# Homo sapiens CD163L1, Scavenger receptor cysteine-rich type 1 protein M160

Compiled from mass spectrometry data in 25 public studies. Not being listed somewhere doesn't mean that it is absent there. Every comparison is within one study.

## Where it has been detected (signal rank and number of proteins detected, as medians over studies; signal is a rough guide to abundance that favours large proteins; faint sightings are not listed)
  iPSC-derived macrophages	rank 1300 of 7200 (2 studies, 1000 to 1600)
  colon mucosa	rank 1300 of 4600 (2 studies)
  Burkitt lymphoma tumor	rank 1500 of 4900 (1 study)
  ileum	rank 1300 of 3500 (1 study)
  colon	rank 1600 of 4600 (4 studies, 840 to 3700)
  hTERT RPE-1 cells	rank 1600 of 3800 (1 study)
  urinary bladder	rank 2000 of 4600 (1 study)
  heart left ventricle	rank 1500 of 2500 (1 study)
  synovial membrane	rank 3400 of 7000 (1 study)
  head and neck squamous cell carcinoma tumor	rank 4300 of 9200 (1 study)
  breast	rank 4000 of 7300 (1 study)
  HUVEC	rank 3900 of 6500 (1 study)
  pleura	rank 3800 of 5500 (1 study)
  thoracic aorta	rank 4200 of 6800 (1 study)
  colorectal tumor	rank 5200 of 10000 (1 study)
  jejunal mucosa	rank 4500 of 6400 (1 study)

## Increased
  human iPSC-derived microglia-like cells | 1000 nM PTN vs untreated | 1.8-fold (n=4)
  primary human monocyte-derived macrophages differentiated in vitro from blood CD14+ monocytes | M2a (M-CSF, then IL-4 and IL-13) vs M1 (GM-CSF, then LPS and IFN-γ) | quantified only in M2a (n=4)
  primary human monocyte-derived macrophages differentiated in vitro from blood CD14+ monocytes | M2c (M-CSF, then IL-10) vs M1 (GM-CSF, then LPS and IFN-γ) | quantified only in M2c (n=4)

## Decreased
  surgically resected breast tissue from patients with triple-negative breast cancer | triple-negative breast tumor vs matched adjacent non-tumor tissue | 2.8-fold (n=9)
  extracellular vesicles isolated from the interstitium of human colon tissue | colon tumour vs non-tumour mucosa | 6.3-fold (n=10)
  colon tissue from colorectal cancer patients | colorectal cancer tumor vs adjacent normal tissue | 2.9-fold (n=45)
  human iPSC-derived macrophages (KOLF2 line) differentiated in culture | LPS (24 h) vs unstimulated | 2.7-fold (n=3)
  human iPSC-derived microglia from healthy control lines | LPS (100 ng/ml, 24 h) vs untreated | 4.6-fold (n=2, technical repeats)